Zymomonas mobilis Glycosyl transferase family 2 (ZMO0110)

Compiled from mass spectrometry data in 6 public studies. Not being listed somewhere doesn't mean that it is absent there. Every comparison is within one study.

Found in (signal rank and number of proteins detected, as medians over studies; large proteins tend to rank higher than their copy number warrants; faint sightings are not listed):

* cultured cells — #670 of 1600 (4 studies, 430 to 1000)

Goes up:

* 100% hydrolysate vs minimal medium [Zymomonas mobilis ZM4 cultures grown anaerobically]: 2.8-fold (n=3)

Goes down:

* sucrose-adapted growth vs glucose growth [cell pellets of Zymomonas mobilis ZM4 expressing Caulobacter crescentus glycosyl hydrolase GH3]: 2.2-fold (n=3)
* aerobic vs anaerobic growth, rich medium, stationary phase [Zymomonas mobilis ZM4 cells grown in rich medium with glucose]: quantified only in RMG anaerobic stationary (n=3)
* 6 h vs first sample during ammonium-limited shift to N2 fixation [anaerobic minimal-medium cultures of Zymomonas mobilis ZM4 grown on glucose]: 1.9-fold (n=3)